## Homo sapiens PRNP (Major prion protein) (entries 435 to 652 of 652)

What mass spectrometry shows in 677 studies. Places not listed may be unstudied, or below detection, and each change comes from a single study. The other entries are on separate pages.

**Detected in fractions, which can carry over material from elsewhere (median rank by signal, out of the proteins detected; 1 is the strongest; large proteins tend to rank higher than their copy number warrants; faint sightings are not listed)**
- MDA-MB-231 cells, nucleus	rank 1000 of 4600 (1 study)
- L363 cells, cell surface	rank 840 of 3000 (1 study)
- IMR-90 cells, soluble fraction	rank 1400 of 7100 (1 study)
- myoblasts, membranes	rank 900 of 3000 (1 study)
- hippocampus, lysis buffer extract	rank 1100 of 4300 (1 study)
- RPMI 8226 cells, cell surface	rank 980 of 3400 (1 study)
- cancer-associated fibroblasts, culture medium	rank 1100 of 4100 (1 study)
- NB-EBC1 cells, plasma membrane	rank 1400 of 5000 (1 study)
- HBEC34-KT cells, culture medium	rank 1400 of 5000 (1 study)
- Huh7 cells, cytoplasm	rank 1600 of 5700 (1 study)
- engineered vascular tissue, soluble extract	rank 2200 of 8100 (1 study)

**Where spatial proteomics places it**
- plasma membrane	U2OS cells, MRC-5 cells, fibroblasts, HFFF2 cells, U251 cells, HEK293 cells, SGBS adipocytes, iNeurons, A549 cells

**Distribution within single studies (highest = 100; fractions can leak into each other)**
- central nervous system cancer cell lines 100, pleura cancer cell lines 92, thyroid cancer cells 91, upper aerodigestive tract cancer cell lines 82, down to haematopoietic and lymphoid cancer cell lines 17
- hCMEC/D3 cells plasma membrane 100, HBMEC/ciB cells plasma membrane 73, hCMEC/D3 cells crude membranes 44, HBMEC/ciB cells crude membranes 40
- HCC1937 cells 100, BT-549 cells 75, HCC1569 cells 44, HCC1187 cells 42, down to LCC2 cells 23
- HCC38 cells 100, HCC1143 cells 43, MDA-MB-157 cells 36, SUM149PT cells 31, down to T47D cells 16
- HCC1937 cells 100, BT-549 cells 92, MDA-MB-231 cells 82, HCC2157 cells 54, down to SUM185PE cells 30
- hepatic stellate cells 100, liver sinusoidal endothelial cells 16, Kupffer cells 10, hepatocytes 5
- foreskin fibroblasts 100, embryoid bodies 9, induced pluripotent stem cells 8
- foreskin fibroblasts 100, embryoid bodies 27, embryonic stem cells 23
- REH cells cell surface 100, TOM-1 cells cell surface 19, RS4;11 cells cell surface 11, KOPN-8 cells cell surface 10, down to SEM cells cell surface 1
- RPMI-7951 cells 100, SK-MEL-3 cells 66, A375 cells 17, SH-4 cells 16, down to SK-MEL-1 cells 4
- CCRF-CEM cells 100, TALL-104 cells 61, Kasumi-10 cells 56, PEER cells 55, down to ALL-SIL cells 8
- SU.86.86 cells 100, KYSE-270 cells 56, COR-L24 cells 15, TT cells 3
- foreskin fibroblasts 100
- CAL-33 cells 100, SK-N-AS cells 49, HEK293T cells 6, Jurkat cells 5
- HepG2 cells 100, SNU-387 cells 87, HLF cells 41, HuH-6 cells 35, down to Hep3B cells 4
- NCI-H1975 cells 100, BLM cells 64, LPS141 cells 63, SK-MEL-147 cells 57, down to MCF7 cells 4
- cancer-associated fibroblasts culture medium 100, colorectal cancer cell lines culture medium 68, pancreatic cancer cell lines culture medium 50, lung cancer cell lines culture medium 30
- PANC-1 cells 100, SW1990 cells 66, AsPC-1 cells 60, MIA PaCa-2 cells 48, down to Panc 10.05 cells 10
- HepG2 cells 100, SNU-387 cells 87, HLF cells 41, Huh-6 cells 35, down to Hep3B cells 4
- NCI-H1975 cells culture medium 100, NCI-H1437 cells culture medium 50, NCI-H23 cells culture medium 39
- GIN31 cells 100, GIN8 cells 19, GIN28 cells 10
- GIN31 cells membranes 100, GIN8 cells membranes 37, GIN28 cells membranes 13, astrocytes membranes 11
- ES-2 cells 100, CaOV3 cells 78, SK-OV-3 cells 49, JHOC-5 cells 30
- MDA-MB-231 cells 100, MCF10A cells 35, BT-549 cells 32
- fractions of MDA-MB-231 cells: blebbisomes 100, large extracellular vesicles 69, motile vesicles 60, small extracellular vesicles 39

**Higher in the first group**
- CR-1-31-B (10 nM, 36 h) vs DMSO — human A375 melanoma cells — 1.8x (n=4)
- BRAF-inhibitor-resistant A375R vs parental A375, both DMSO-treated — BRAF-inhibitor-resistant human A375R melanoma cells selected with PLX4032 vs human A375 melanoma cells — 2.5x (n=4)
- MDM2 knockout vs non-targeting control, both infected with SARS-CoV-2 — human A549 lung adenocarcinoma cells expressing ACE2 and H2B-mRFP, infected with SARS-CoV-2 — 1.5x (n=4)
- RTCB knockout vs non-targeting control, both pre-treated with interferon alpha — human A549 lung adenocarcinoma cells pre-treated with interferon alpha — 1.9x (n=4)
- doxycycline-induced EWSR1-FLI1 knockdown vs untreated — human A673 Ewing sarcoma cells with doxycycline-inducible EWSR1-FLI1 shRNA — 2.3x (n=3)
- term vs second trimester gestation — extracellular vesicles isolated from human amniotic fluid — 2x (n=6)
- paraquat (100 µM, 24 h) vs untreated — primary human brain microvascular endothelial cells — quantified only in paraquat (n=3)
- ancestral SARS-CoV-2 (7 days) vs not infected — human Calu-3 lung adenocarcinoma cells — 1.3x (n=3)
- alpha variant SARS-CoV-2 (7 days) vs not infected — human Calu-3 lung adenocarcinoma cells — 1.5x (n=3)
- doxycycline-induced EWSR1-FLI1 knockdown vs untreated — human CHLA-10 Ewing sarcoma cells with doxycycline-inducible EWSR1-FLI1 shRNA — 1.6x (n=3)
- colorectal cancer vs adenoma — colorectal carcinoma tissue vs colorectal adenoma tissue — 1.6x (n=30)
- cortical organoids (IDMA medium) vs undifferentiated iPSCs — 10-week cortical organoids differentiated from human induced pluripotent stem cells vs human induced pluripotent stem cells (UCLiOO017-A-1 line) — quantified only in IDMA organoid (n=3)
- cortical organoids (BrainPhys medium) vs undifferentiated iPSCs — 10-week cortical organoids differentiated from human induced pluripotent stem cells vs human induced pluripotent stem cells (UCLiOO017-A-1 line) — quantified only in BrainPhys organoid (n=3)
- STM METTL3 inhibitor vs DMSO — cultured human cells — 1.3x (n=4)
- doxycycline-induced EWSR1-FLI1 knockdown vs untreated — human EW-22 Ewing sarcoma cells with doxycycline-inducible EWSR1-FLI1 shRNA — 1.7x (n=3)
- doxycycline-induced EWSR1-FLI1 knockdown vs untreated — human EW-7 Ewing sarcoma cells with doxycycline-inducible EWSR1-FLI1 shRNA — 3.9x (n=3)
- invasive carcinoma vs FOXJ1-negative epithelium — laser-microdissected epithelial cells from human fallopian tube lesions and high-grade serous carcinoma — 2.4x (n=6)
- Alzheimer's disease (Braak 4-6) vs non-demented controls (Braak 0-3) — frontal cortex tissue homogenates from human donors — 1.6x (n=30)
- UVA irradiation (24 h) vs unirradiated — human HaCaT keratinocyte cell line — quantified only in UVA 24 h (n=5)
- chloroquine vs untreated — human Hap1 cells — 2.5x (n=2)
- chloroquine vs untreated, both DDI2 knockout — human Hap1 cells — 2x (n=2)
- auxin-induced UPF1 depletion (12 h) vs DMSO — human HCT116 cells with auxin-inducible degron-tagged UPF1 — 1.8x (n=3)
- auxin-induced UPF1 depletion (15 h) vs DMSO — human HCT116 cells with auxin-inducible degron-tagged UPF1 — 2.1x (n=5)
- auxin-induced UPF1 depletion (18 h) vs DMSO — human HCT116 cells with auxin-inducible degron-tagged UPF1 — 2.5x (n=5)
- auxin-induced UPF1 depletion (24 h) vs DMSO — human HCT116 cells with auxin-inducible degron-tagged UPF1 — 2.2x (n=4)
- AOX expression in COX6B1 knockout vs COX6B1 knockout — human HEK293 cells — 1.7x (n=3)
- TSPAN2 overexpression vs CD63 overexpression — extracellular vesicles from human HEK-293T cells — 1.5x (n=3)
- Torin2 (24 h) vs DMSO — human HMC3 microglial cells — 1.7x (n=3)
- PSTK knockout vs wild type, both treated with BSO — human HT-1080 cells — 1.8x (n=5)
- PHD2 and GSTP1 double knockout vs control — human HT29 colorectal cancer cells — 2.4x (n=3)
- Inflachromene (5 days) vs untreated — proliferative early-passage human IMR90 lung fibroblasts — 2.3x (n=3)
- serum starvation (0.01% FBS, 1 day) vs complete medium — proliferative early-passage human IMR90 lung fibroblasts — 2.1x (n=3)
- hydrogen peroxide (2 h, lysed 24 h later) vs untreated — proliferative early-passage human IMR90 lung fibroblasts — 1.6x (n=3)
- Ngn2-induced neurons (18 days) vs hiPSCs — human hiPSC-derived Ngn2-induced neurons vs human hiPSCs — 13x (n=2)
- 9 days of differentiation vs undifferentiated iPSCs — human iPSC-derived NGN2-induced glial-free excitatory neurons (igNeurons) differentiated from iPSCs — 6.4x (n=3)
- day 40 neurons vs undifferentiated iPSCs — human iPSC-derived NGN2-induced glial-free excitatory neurons (igNeurons) differentiated from iPSCs — 13x (n=3)
- day 7 of neuronal induction vs undifferentiated iPSCs — human iPSC-derived cells carrying doxycycline-inducible NGN2, cultured feeder-free — 6.8x (n=3)
- day 14 of neuronal induction vs undifferentiated iPSCs — human iPSC-derived cells carrying doxycycline-inducible NGN2, cultured feeder-free — 21x (n=3)
- day 17 of differentiation vs day 0 — human induced pluripotent stem cells differentiated into keratinocytes in culture — 1.8x (n=5)
- 1000 nM PTN vs untreated — human iPSC-derived microglia-like cells — 2.1x (n=4)
- day 13 of differentiation vs day 0 iPSCs — human Ff-I01 iPSCs differentiated into hepatocyte-like cells in 2D culture — 2.2x (n=3)
- day 17 of differentiation vs day 0 iPSCs — human Ff-I01 iPSCs differentiated into hepatocyte-like cells in 2D culture — 7.5x (n=2)
- day 21 of differentiation vs day 0 iPSCs — human Ff-I01 iPSCs differentiated into hepatocyte-like cells in 2D culture — 3.3x (n=3)
- erdafitinib-resistant vs parental — human JMSU1 bladder cancer cells — 1.5x (n=3)
- pitavastatin (24 h) vs DMSO, in BRAF-inhibitor resistant cells — human K029A melanoma cells — 1.5x (n=3)
- chronic BRAF-inhibitor resistant vs parental, both DMSO-treated — human K029A melanoma cells — 6x (n=3)
- pitavastatin (24 h) vs DMSO, in LacZ-expressing cells — chronically BRAF-inhibitor adapted human K029A melanoma cells — 1.6x (n=3)
- CDS2 knockout vs control sgRNA — human K562 leukemia cells — 1.6x (n=4)
- ATP6V1E1 knockdown vs non-targeting control — lysosomes isolated by Lyso-IP from human K562 CRISPRi cells (total lysosomal extract) — 2.1x (n=3)
- day 34 vs day 22 of differentiation — kidney organoids differentiated from human induced pluripotent stem cells — 3.7x (n=3)
- CL1-5 cell line vs CL1-0 cell line — membrane proteins from human lung adenocarcinoma cell lines — 2.8x (n=3)
- palbociclib (7 days) vs DMSO, in serum-containing medium — human MDA-MB-231 breast cancer cells — 1.9x (n=2)
- palbociclib (7 days) vs DMSO, serum-free medium for the last 24 h — human MDA-MB-231 breast cancer cells — 1.3x (n=3)
- MDA-MB-231 triple-negative breast cancer cells vs non-tumorigenic MCF-10A cells — human MDA-MB-231 breast cancer cells vs human MCF-10A breast epithelial cells — 2.8x (n=9)
- wild-type CXCR4 overexpression vs control — human MDA-MB-231 breast cancer cells — 1.5x (n=3)
- formalin-fixed paraffin-embedded vs fresh frozen preservation — WHO grade I meningioma tumour tissue from patients — 2.8x (n=8)
- doxycycline-induced EWSR1-FLI1 knockdown vs untreated — human MHH-ES-1 Ewing sarcoma cells with doxycycline-inducible EWSR1-FLI1 shRNA — 2.4x (n=3)
- JPH203 plus MK-2206 vs JPH203 alone — human MIA PaCa-2 pancreatic cancer cells — 1.4x (n=3)
- ALKAL2 (24 h) vs untreated — human NB1 neuroblastoma cells — 1.6x (n=2)
- IFN-γ (48 h) vs no IFN-γ, both with negative control siRNA — human NCI-H1944 lung adenocarcinoma cells — 1.8x (n=3)
- IFN-γ (48 h) vs no IFN-γ, both with PTP4A1 siRNA — human NCI-H1944 lung adenocarcinoma cells — 1.3x (n=3)
- EZH2 inhibitor vs DMSO — human OCI-Ly18 diffuse large B cell lymphoma cells — 1.7x (n=4)
- DOT1L inhibitor plus EZH2 inhibitor vs DMSO — human OCI-Ly18 diffuse large B cell lymphoma cells — 1.6x (n=4)
- PDGFB vs DMSO — conditioned medium of human pancreatic stellate cells — 2x (n=3)
- 500 nM brequinar (7 days) vs DMSO — human PaTu-8902 pancreatic cancer cells — 1.4x (n=3)
- PC3 prostate cancer cells vs benign RWPE-1 cells, both in MEM — human PC3 prostate cancer cells vs human RWPE-1 benign prostate epithelial cells — 2.5x (n=3)
- doxycycline-induced EWSR1-FLI1 knockdown vs untreated — human RD-ES Ewing sarcoma cells with doxycycline-inducible EWSR1-FLI1 shRNA — 2.1x (n=3)
- miR-143 mimic vs scrambled control miRNA — primary human retinal endothelial cells — 2.4x (n=4)
- palbociclib 6 days vs 2 days — human RPE1 cells arrested in G1 with palbociclib — 1.5x (n=3)
- CTCF degradation by IAA (48 h) vs untreated — human SEM B-cell acute lymphoblastic leukemia cells carrying an auxin-inducible degron on CTCF — 1.4x (n=3)
- retinoic acid in 10% FBS for 6 days vs undifferentiated — human SH-SY5Y neuroblastoma cells — 2.2x (n=3)
- retinoic acid then retinoic acid plus TPA in 10% FBS for 6 days vs undifferentiated — human SH-SY5Y neuroblastoma cells — 2.3x (n=3)
- retinoic acid in 3% FBS for 6 days vs undifferentiated — human SH-SY5Y neuroblastoma cells — 2.1x (n=3)
- differentiation for 10 days vs undifferentiated, wild type — human SH-SY5Y neuroblastoma cells — 2.1x (n=3)
- 10-fold excess cysteine vs complete medium (24 h) — human SKBR3 cells — 2.5x (n=3)
- MZ1-resistant vs parental — human SUM159 breast cancer cells — 1.8x (n=4)
- SW620 vs SW480 cells — human SW620 colorectal adenocarcinoma cells vs human SW480 colorectal adenocarcinoma cells — 2.3x (n=3)
- day 90 vs day 60 — intact dorsal forebrain-enriched telencephalic organoids grown from human H9 embryonic stem cells — 1.8x (n=3)
- prostratin vs untreated — human U1 promonocytic cells latently infected with HIV-1 — 1.6x (n=3)
- prostratin vs untreated — human U937 promonocytic cells — 1.4x (n=3)
- 1 mM glyoxal (48 h) vs untreated — primary human umbilical vein endothelial cells (HUVEC) — 2.2x (n=4)
- aging vs control — human WI-38 fibroblast cells — 1.8x

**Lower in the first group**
- 22Rv1 prostate cancer cells vs benign RWPE-1 cells, both in MEM — human 22Rv1 prostate cancer cells vs human RWPE-1 benign prostate epithelial cells — 2.9x (n=3)
- bone metastatic 786-O BM vs parental 786-O luc — extracellular vesicles from culture supernatant of human 786-O luciferase-expressing renal cell carcinoma cells — 4.1x (n=3)
- ITM2B knockdown vs control — migrasomes purified from human 786-O renal carcinoma cells — 2.3x (n=3)
- actinomycin D + nutlin-3a vs untreated — human A549 lung carcinoma cells (lysate) — 2x (n=3)
- PRDX6 knockdown vs control siRNA, both with 4 Gy ionizing radiation — human A549 lung carcinoma cells — 1.9x (n=3)
- osteogenic induction for 14 days vs growth medium (day 0), mock control cells — human ASC/TERT1 adipose-derived mesenchymal stem cells carrying an empty vector — 2.5x (n=3)
- EBV infection (4 days) vs uninfected — primary B cells isolated from human peripheral blood and cultured — 2.8x (n=3)
- EBV infection (7 days) vs uninfected — primary B cells isolated from human peripheral blood and cultured — 3x (n=3)
- EBV infection (14 days) vs uninfected — primary B cells isolated from human peripheral blood and cultured — 2.8x (n=3)
- EBV infection (28 days) vs uninfected — primary B cells isolated from human peripheral blood and cultured — 4.5x (n=3)
- prototypic OROV BeAn infection vs mock — brain organoids derived from human induced pluripotent stem cells — 3.2x (n=3)
- novel reassortant OROV infection vs mock — brain organoids derived from human induced pluripotent stem cells — 2x (n=3)
- triple-negative breast tumor vs matched adjacent non-tumor tissue — surgically resected breast tissue from patients with triple-negative breast cancer — 3.8x (n=9)
- subarachnoid hemorrhage vs control — cerebrospinal fluid from human patients — 1.7x (n=4)
- colorectal cancer tumor vs adjacent normal tissue — colon tissue from colorectal cancer patients — 1.8x (n=45)
- rosiglitazone vs solvent control — adipocytes differentiated in culture from stromal vascular fraction cells of human subcutaneous adipose tissue — 1.7x (n=7)
- 5 µM FRB56 vs untreated — patient-derived GNS166 glioma stem cells cultured as adherent neural stem cell cultures — 1.7x (n=4)
- V8 protease (24 h) vs vehicle control — culture medium of human HaCaT keratinocytes — 6.9x (n=5)
- BI03058451 (1 µM, 24 h) vs DMSO — human HEK293 cells — 1.7x (n=3)
- cycloheximide (100 µg/ml, 24 h) vs DMSO — human HEK293 cells — 1.5x (n=3)
- CC-885 (1 µM, 24 h) vs DMSO — human HEK293 cells — 1.7x (n=3)
- COX6B1 knockout vs wild type — human HEK293 cells — 3.2x (n=3)
- NDUFAF1 knockout vs wild type — human HEK293T cells — 1.6x (n=3)
- MARCHF6 knockout vs non-targeting control — human HEK293T cells — 1.6x (n=3)
- diclofenac plus interleukin-6 vs interleukin-6 alone — human HepG2 hepatoma cells — 1.5x (n=3)
- diclofenac vs DMSO vehicle — human HepG2 hepatoma cells — 1.7x (n=3)
- vaccinia virus 12 h vs 18 h mock — human HFFF-TERT fibroblasts — 1.7x (n=3)
- vaccinia virus infection (18 h) vs mock — human HFFF-TERT fibroblasts, cell-surface glycoprotein enrichment — 1.8x (n=2)
- elesclomol with CuCl2 vs vehicle (DMSO) — human HT-1080 fibrosarcoma cells — 1.4x (n=3)
- 25 µM mitragynine (24 h) vs DMSO vehicle — human HT-29 colorectal adenocarcinoma cells — 1.7x (n=5)
- day 4 vs day 0 of neuronal differentiation — H9 human embryonic stem cells differentiating into induced neurons by NGN2 induction — 1.5x (n=2)
- iPSC 201B7 vs parental dermal fibroblasts — human induced pluripotent stem cells 201B7 vs human dermal fibroblasts HDF1388 in culture — quantified only in Fibroblasts (n=3)
- JC polyomavirus infection (day 21) vs mock infection — small extracellular vesicles from the supernatant of human iPSC-derived astrocytes — 2.1x (n=4)
- HSV-1 (MOI 0.1, 5 days) vs mock infection — human iPSC-derived (KOLF2.1J) neurons differentiated for 21 days — 1.7x (n=3)
- HSV-1 (MOI 1, 5 days) vs mock infection — human iPSC-derived (KOLF2.1J) neurons differentiated for 21 days — 2x (n=3)
- basal-out suspension culture vs Matrigel culture, both in differentiation medium for 6 days — human jejunal enteroids derived from adult stem cells — 1.8x (n=4)
- apical-out suspension culture vs Matrigel culture, both in differentiation medium for 6 days — human jejunal enteroids derived from adult stem cells — 3.4x (n=4)
- pitavastatin plus GGPP vs pitavastatin alone, in BRAF-inhibitor resistant cells — human K029A melanoma cells — 1.5x (n=3)
- LNCaP prostate cancer cells vs benign RWPE-1 cells, both in MEM — human LNCaP prostate cancer cells vs human RWPE-1 benign prostate epithelial cells — 1.9x (n=3)
- TNF (24 h) vs untreated — cultured human lung microvascular endothelial cells — 1.6x (n=3)
- 25% cell-free amniotic fluid vs serum-free medium alone — human LX2 hepatic stellate cells — 1.6x (n=3)
- Melbourne Medium vs conventional DMEM, both in 2D culture — human MDA-MB-231 breast cancer cells — 1.6x (n=4)
- radioresistant vs parental (radiosensitive) — human MDA-MB-231 triple-negative breast cancer cells — 1.6x (n=3)
- P3H1 siRNA vs control siRNA — human MIA PaCa-2 pancreatic cancer cells — 2.6x (n=3)
- interleukin-4 (M2a polarisation) vs M-CSF-only control — surface proteins of human monocyte-derived macrophages differentiated in culture from CD14+ blood monocytes — 1.9x (n=2)
- ALKAL2 with lorlatinib vs ALKAL2 alone, 24 h — human NB1 neuroblastoma cells — 1.8x (n=2)
- CDS2 knockout vs control sgRNA — human NCI-H2030 lung cancer cells — 1.6x (n=4)
- BCL2 inhibitor (72 h) vs DMSO — human high-grade serous ovarian cancer cells — 3x (n=3)
- vvDD-IL2 vaccinia virus infection vs mock — human PANC-1 pancreatic carcinoma cells — 1.4x (n=4)
- sotorasib (3 days) vs DMSO — human pancreatic ductal adenocarcinoma cells — 1.6x (n=3)
- crenolanib vs PDGFB — conditioned medium of human pancreatic stellate cells — 2.2x (n=3)
- 12 h after enzymatic dissociation vs undissociated monolayer — human induced pluripotent stem cell-derived retinal pigment epithelium monolayers — 2.3x (n=3)
- 48 h after enzymatic dissociation vs undissociated monolayer — human induced pluripotent stem cell-derived retinal pigment epithelium monolayers — 2.3x (n=3)
- KSFM vs MEM culture medium in RWPE-1 cells — human RWPE-1 benign prostate epithelial cells — 1.8x (n=3)
- 10 µM TBBPS vs DMSO (4 days) — in vitro differentiated human SGBS adipocytes — 2x (n=4)
- rosiglitazone vs DMSO (8 days) — in vitro differentiated human SGBS adipocytes — 1.5x (n=3)
- 10 µM TCBPS vs DMSO (8 days) — in vitro differentiated human SGBS adipocytes — 1.5x (n=4)
- 2 days after wounding vs 1 day after wounding — full-thickness skin biopsies from leg wounds of healthy older adults — 1.4x (n=14)
- 7 days after wounding vs 1 day after wounding — full-thickness skin biopsies from leg wounds of healthy older adults — 1.8x (n=14)
- temozolomide for 6 days vs untreated — human U251 glioblastoma cells under continuous temozolomide treatment — 2.2x (n=5)
- CKD stage 5 vs healthy controls — urine of adult people — 1.6x (n=6)
- MS chronic inactive lesion vs control white matter — laser-microdissected formalin-fixed post-mortem human brain tissue — 3.3x (n=3)

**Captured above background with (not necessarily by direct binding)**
- anti-PD-L1 proximity biotinylation pull-down vs IgG1 isotype control — streptavidin pull-downs of surface proximity-biotinylated proteins from human BLM melanoma cells — 5.1x (n=3)
- P44L HA-N-MYC pull-down vs control pull-down — anti-HA pull-downs from human HEK293 cells — 2.3x (n=2)
- biotinylated glycoproteins vs non-biotinylated background, parental cells — cell surface of human 293T cells — 70x (n=4)
- biotinylated glycoproteins vs non-biotinylated background, TECPR2 mutant cells — cell surface of human 293T cells — 50x (n=4)
- HA-NUDCD3 wild-type pull-down vs empty vector — anti-HA pull-downs from human MOLT4 cells transduced with empty vector or HA-tagged NUDCD3 — 2x (n=3)
- biotin-labelled surface pull-down vs no-biotin control — surface-biotinylated proteins from human NCH82 glioblastoma cells — quantified only in NCH82 biotin (n=3)
- surface biotinylation pull-down vs non-biotinylated control — KMT2A-rearranged B-cell precursor acute lymphoblastic leukemia patient-derived xenograft cells isolated from spleens of NSG mice — quantified only in Biotinylated (n=11)
- miniTurbo-mCherry-p62 proximity labelling vs mCherry-p62 without miniTurbo — streptavidin pull-downs of biotinylated proteins from human RPE1 cells stably expressing mCherry-p62 — 2.7x (n=4)
- basolateral biotinylated pull-down vs non-biotinylated background — NeutrAvidin pull-downs from polarized human T84 cell monolayers on transwell inserts — 4x (n=4)

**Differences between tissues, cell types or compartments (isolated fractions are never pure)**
- embryonal carcinoma cells vs foreskin fibroblasts — Homo sapiens — quantified only in Fibroblasts (n=3)
- blood outgrowth endothelial cells vs umbilical vein endothelial cells, both untreated — Homo sapiens — 1.8x higher (n=3)
- density fraction 4 (endo-lysosomal-enriched EVs) vs fraction 1 (plasma membrane-enriched EVs) — extracellular vesicles isolated by density gradient from postmortem brain tissue of individuals with Alzheimer's disease — 1.5x lower (n=8)
- density fraction 7 (mitochondria-enriched EVs) vs fraction 4 (endo-lysosomal-enriched EVs) — extracellular vesicles isolated by density gradient from postmortem brain tissue of individuals with Alzheimer's disease — 1.9x lower (n=8)
- density fraction 8 vs fraction 1 — extracellular vesicles isolated by density gradient from postmortem brain tissue of individuals with Alzheimer's disease — 2.9x lower (n=5)
- membrane/organelle fraction vs cytosol, resting cells — Homo sapiens CD4+ T cells — 3.6x higher (n=3)
- isolated cerebral vessels vs bulk cortical tissue — cortical brain tissue of healthy adult humans — 5.4x lower (n=4)
- cultured fibroblasts vs cultured keratinocytes — Homo sapiens — 2.6x lower (n=5)
- embryonic stem cells vs foreskin fibroblasts — Homo sapiens — quantified only in Fibroblasts (n=3)
- fibroblasts vs iPSCs — Homo sapiens — 12x higher (n=3)
- foreskin fibroblasts vs H9 embryonic stem cells — Homo sapiens — 4x higher (n=3)
- nuclear vs cytoplasmic fraction, mock-infected — Homo sapiens foreskin fibroblasts — 11x higher (n=3)
- plasma membrane vs crude membrane in HBMEC/ciB cells — Homo sapiens HBMEC/ciB cells — 1.7x higher (n=3)
- plasma membrane vs crude membrane in hCMEC/D3 cells — Homo sapiens hCMEC/D3 cells — 2.1x higher (n=3)
- nuclear fraction vs cytoplasmic fraction — Homo sapiens HEK293F cells — 7.4x higher (n=4)
- hepatic stellate cells vs hepatocytes — Homo sapiens — 23x higher (n=3)
- HepG2 cells vs PH5CH hepatocytes — Homo sapiens — 8x higher (n=3)
- HLE cells vs PH5CH hepatocytes — Homo sapiens — 2.7x higher (n=3)
- KURAMOCHI vs CAOV3 cells — Homo sapiens — quantified only in CAOV3 (n=6)
- MoVes vs small EVs — extracellular vesicles from human MDA-MB-231 breast cancer cells — 1.6x higher (n=3)
- ductal organoids vs exocrine tissue — Homo sapiens — quantified only in Ductal organoids (n=2)
- islets vs exocrine tissue, non-pregnant — Homo sapiens — 1.5x higher (n=6)
- PC3 vs 22RV1 cells, both vehicle controls in full medium — Homo sapiens — 2.9x higher (n=2)
- RS4;11 B-ALL cells vs EBV B lymphoblastoid cells — Homo sapiens cell surface — 2.9x higher (n=3)
- SCC-25 cells vs HSC-6 cells — Homo sapiens — 3.3x higher (n=3)
- purified myelin vs white matter homogenate — Homo sapiens white matter — 2.5x higher (n=2)
- white matter vs cortex in control brain — laser-microdissected formalin-fixed post-mortem human brain tissue — 1.8x higher (n=3)

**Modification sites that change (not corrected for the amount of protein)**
- Y218 phosphorylation (P04156): DYRK1B-SFB overexpression (doxycycline, 36 h) vs DYRK1B control line — human RPE1 epithelial cells — 2.4x higher (n=2)